== Trpm3 – Transient receptor potential cation channel subfamily M member 3, Mus musculus ==

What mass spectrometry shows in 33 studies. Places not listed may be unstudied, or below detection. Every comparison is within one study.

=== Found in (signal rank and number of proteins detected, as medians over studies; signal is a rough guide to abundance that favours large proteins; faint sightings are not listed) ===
- thalamus | #2400 of 8800 (1 study)
- astrocytes | #2100 of 6200 (1 study)
- cerebellum | #2300 of 6300 (4 studies, 960 to 3600)
- brain | #2900 of 6700 (11 studies, middle half 2700 to 3900)
- dentate gyrus | #2500 of 4700 (1 study)
- circle of Willis | #2300 of 4000 (1 study)
- forebrain | #3200 of 7600 (1 study)
- hippocampus | #3200 of 7300 (7 studies, 2800 to 5000)
- primary neurons | #3900 of 9200 (1 study)
- hypothalamus | #3400 of 6600 (2 studies)
- cultured hippocampal neurons | #3000 of 4400 (1 study)
- striatum | #4000 of 7200 (2 studies, 3100 to 4900)
- kidney | #5000 of 11000 (1 study)
- liver | #5000 of 11000 (1 study)
- cerebral cortex | #4600 of 7200 (3 studies, 2700 to 4800)

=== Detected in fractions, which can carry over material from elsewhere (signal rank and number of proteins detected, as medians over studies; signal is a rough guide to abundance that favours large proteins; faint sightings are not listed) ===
- spinal cord, insoluble fraction | #930 of 3800 (1 study)
- cerebral cortex, synaptoneurosomes | #2200 of 8600 (1 study)

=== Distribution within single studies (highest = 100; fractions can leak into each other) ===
- cerebellum 100, hippocampus 44, cerebral cortex 42
- brain 100, kidney 25, liver 25
- cerebellum 100, tectum 79, septum 47, olfactory bulb 42, down to frontal cortex 30

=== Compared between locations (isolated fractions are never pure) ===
- cerebellum vs frontal cortex, in Mus musculus: 3.3-fold higher (n=8)
- kidney vs brain, in Mus musculus: 6.6-fold lower (n=2)
- kidney vs brain, in Mus musculus: 4-fold lower (n=2)
- liver vs brain, in Mus musculus: 11-fold lower (n=2)
- liver vs brain, in Mus musculus: 4.1-fold lower (n=2)